**PETs, Polyprotein of EF-Ts, chloroplastic in Arabidopsis thaliana [Q9SZD6]**

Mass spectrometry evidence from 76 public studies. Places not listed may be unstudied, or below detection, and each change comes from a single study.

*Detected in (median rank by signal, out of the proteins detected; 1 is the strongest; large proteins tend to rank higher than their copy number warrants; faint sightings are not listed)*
- leaf epidermis [#140 of 3700 (1 study)]
- leaf [#110 of 2000 (16 studies, middle half 60 to 170)]
- seedling [#160 of 3800 (21 studies, middle half 74 to 270)]
- leaf epidermis (Arabidopsis thaliana with Fusarium graminearum) [#170 of 3600 (1 study)]
- shoot [#200 of 4400 (5 studies, 110 to 2000)]
- whole plant [#220 of 4600 (5 studies, 60 to 390)]
- seedling (Arabidopsis thaliana with Actinacidiphila cocklensis) [#200 of 2400 (1 study)]
- rosette [#200 of 2500 (5 studies, 58 to 350)]
- seedling (Arabidopsis thaliana with Actinacidiphila bryophytorum) [#220 of 2400 (1 study)]
- embryo [#470 of 1900 (1 study)]
- cultured cells [#1300 of 3500 (1 study)]
- mature pollen [#1800 of 3700 (1 study)]
- seed [#2700 of 7800 (1 study)]
- cell suspension culture [#2200 of 4800 (1 study)]
- dry seed [#1700 of 2800 (1 study)]

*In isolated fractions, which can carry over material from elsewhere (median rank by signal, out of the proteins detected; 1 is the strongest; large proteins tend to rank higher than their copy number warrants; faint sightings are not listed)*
- cotyledon, soluble fraction [#9 of 1800 (1 study)]
- leaf, soluble fraction [#27 of 790 (1 study)]
- leaf, chloroplasts [#50 of 1400 (1 study)]
- seedling, heat-stable proteome [#47 of 650 (1 study)]
- thylakoid, stroma lamellae [#43 of 410 (1 study)]
- chloroplasts [#150 of 3700 (1 study)]
- leaf, thylakoid BN-PAGE band 2 [#62 of 440 (1 study)]
- leaf, ammonium sulfate fraction [#110 of 1300 (1 study)]
- thylakoid, grana [#63 of 240 (1 study)]
- germinating seed, heat-stable proteome [#97 of 490 (1 study)]
- leaf, membranes [#220 of 2000 (2 studies, 61 to 390)]
- leaf, apoplastic fluid [#210 of 1300 (1 study)]
- leaf, thylakoid membranes [#200 of 1100 (3 studies, 120 to 260)]
- leaf, cell wall [#330 of 2300 (1 study)]
- shoot, thylakoids [#620 of 2600 (1 study)]
- hypocotyl, cytosol [#510 of 1700 (1 study)]

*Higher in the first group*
- YFP-AFP2 overexpression vs dwa1 dwa2 double mutant, both in dwa1 dwa2 background — dry seeds of Arabidopsis thaliana — 5.9x (n=3)
- top1top2 double knockout vs wild type Col-0 — endogenous peptides extracted from leaves of 6-week-old Arabidopsis thaliana plants — 7.1x (n=3)
- 48 h vs 26 h after imbibition — seeds of Arabidopsis thaliana Col-0 — 15x (n=3)
- 72 h vs 48 h after imbibition — seeds of Arabidopsis thaliana Col-0 — 2.8x (n=3)
- imbibed (48 h) vs after-ripened seeds, monosomal fraction — seeds of Arabidopsis thaliana accession Cvi-0 — 1.9x (n=3)
- 24 h white light vs 0 h (etiolated) — whole seedlings of Arabidopsis thaliana Col-0 grown 3 days in the dark — 2.8x (n=3)
- 48 h white light vs 0 h (etiolated) — whole seedlings of Arabidopsis thaliana Col-0 grown 3 days in the dark — 3.4x (n=3)
- 72 h white light vs 0 h (etiolated) — whole seedlings of Arabidopsis thaliana Col-0 grown 3 days in the dark — 4.2x (n=3)
- 96 h white light vs 0 h (etiolated) — whole seedlings of Arabidopsis thaliana Col-0 grown 3 days in the dark — 4.3x (n=3)
- light-grown vs dark-grown — Arabidopsis thaliana cell suspension cultures — 2x (n=4)

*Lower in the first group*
- bpg2 mutant with heterozygous uS10c deletion vs wild type — 3-day-old Arabidopsis thaliana seedlings — 2.6x (n=3)
- 150 mM NaCl for 2 days vs untreated, in Col-0 — seedlings of Arabidopsis thaliana Col-0 — 2.2x (n=3)
- lincomycin vs untreated, in Col-0 — 6-day-old Arabidopsis thaliana Col-0 seedlings — 6.5x (n=3)
- lincomycin vs untreated, in gun1-102 mutant — 6-day-old Arabidopsis thaliana gun1-102 mutant seedlings — 7.4x (n=3)
- var1-1 mutant vs wild type, under cold stress at 12 °C — whole Arabidopsis thaliana plants — 2x (n=3)
- carbon starvation vs control with carbon — Arabidopsis thaliana Col-0 plants — 1.8x (n=4)
- nitrogen starvation vs control with nitrogen — Arabidopsis thaliana Col-0 plants — 2.4x (n=4)
- carbon starvation vs control with carbon, in atg5 knockout — Arabidopsis thaliana plants — 3.2x (n=4)
- nitrogen starvation vs control with nitrogen, in atg5 knockout — Arabidopsis thaliana plants — 6.3x (n=4); this study has 4 more such comparisons

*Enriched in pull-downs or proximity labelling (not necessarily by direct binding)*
- UV crosslinked vs non-crosslinked oligo(dT) capture — oligo(dT) RNA interactome capture pull-downs from leaves of mature Arabidopsis thaliana Col-0 plants — 42x (n=4)
- AtGRP7 RNA bait pull-down vs empty beads — AtGRP7 RNA-bait pull-downs from nuclear protein extract of Arabidopsis thaliana seedlings vs empty-bead pull-downs from nuclear protein extract of Arabidopsis thaliana seedlings — 7x (n=4)